# Tectonic-1 (TCTN1), Homo sapiens

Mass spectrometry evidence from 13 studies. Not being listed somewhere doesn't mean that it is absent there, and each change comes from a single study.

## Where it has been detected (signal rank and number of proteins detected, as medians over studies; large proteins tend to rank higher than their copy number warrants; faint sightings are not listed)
- iPSC-derived retinal pigment epithelium [#2700 of 7600 (1 study)]
- differentiated neurons [#1800 of 3200 (1 study)]
- iPSC-derived dopaminergic neurons [#5100 of 8800 (1 study)]

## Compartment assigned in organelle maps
- mitochondrion (UniProt gives cytoplasm and cytoskeleton) [NCI-H1975 cells]

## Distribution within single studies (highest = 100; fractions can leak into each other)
- CAL-51 cells 100, T47D cells 81, MCF7 cells 78, HCC38 cells 64, down to BT-20 cells 28
- fractions of MDA-MB-231 cells: large extracellular vesicles 100, motile vesicles 25, blebbisomes 4, small extracellular vesicles 2

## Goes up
- human neocortex-derived neuroepithelial stem cell cultures; 30 days of differentiation vs undifferentiated stem cells: 6.6-fold (n=3)
- human neocortex-derived neuroepithelial stem cell cultures; 60 days of differentiation vs undifferentiated stem cells: 7.9-fold (n=3)
- human neocortex-derived neuroepithelial stem cell cultures; 90 days of differentiation vs undifferentiated stem cells: 4.8-fold (n=3)
- human neocortex-derived neuroepithelial stem cell cultures; 120 days of differentiation vs undifferentiated stem cells: 5.3-fold (n=2)
- proliferative early-passage human IMR90 lung fibroblasts; Inflachromene (5 days) vs untreated: 1.7-fold (n=3)
- human ReNcell neural stem cells differentiated into neurons; day 3 vs day 0 of neuronal induction, 2D culture: 1.9-fold (n=2)
- human ReNcell neural stem cells differentiated into neurons; day 8 vs day 0 of neuronal induction, 2D culture: 1.9-fold (n=2)
- human ReNcell neural stem cells differentiated into neurons; day 18 vs day 0 of neuronal induction, 2D culture: 1.8-fold (n=2)

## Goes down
- surgically resected breast tissue from patients with triple-negative breast cancer; triple-negative breast tumor vs matched adjacent non-tumor tissue: 1.5-fold (n=9)
- human induced pluripotent stem cell-derived retinal pigment epithelium monolayers; 12 h after enzymatic dissociation vs undissociated monolayer: 1.6-fold (n=3)
- human induced pluripotent stem cell-derived retinal pigment epithelium monolayers; 48 h after enzymatic dissociation vs undissociated monolayer: 1.3-fold (n=3)
- in vitro differentiated human SGBS adipocytes; rosiglitazone vs DMSO (4 days): 1.8-fold (n=4)
- in vitro differentiated human SGBS adipocytes; 10 µM TBBPS vs DMSO (4 days): 2-fold (n=4)
- in vitro differentiated human SGBS adipocytes; rosiglitazone vs DMSO (8 days): 2.1-fold (n=3)

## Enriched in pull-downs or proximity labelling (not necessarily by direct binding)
- cell surface of human 293T cells; biotinylated glycoproteins vs non-biotinylated background, parental cells: quantified only in PAR surface (n=4)
- cell surface of human 293T cells; biotinylated glycoproteins vs non-biotinylated background, TECPR2 mutant cells: quantified only in MUT surface (n=4)

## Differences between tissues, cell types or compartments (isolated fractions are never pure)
- laser-microdissected epithelial cells from human fallopian tube lesions and high-grade serous carcinoma; FOXJ1-positive vs FOXJ1-negative epithelium: 1.9-fold higher (n=25)
- extracellular vesicles from human MDA-MB-231 breast cancer cells; MoVes vs small EVs: 14-fold higher (n=3)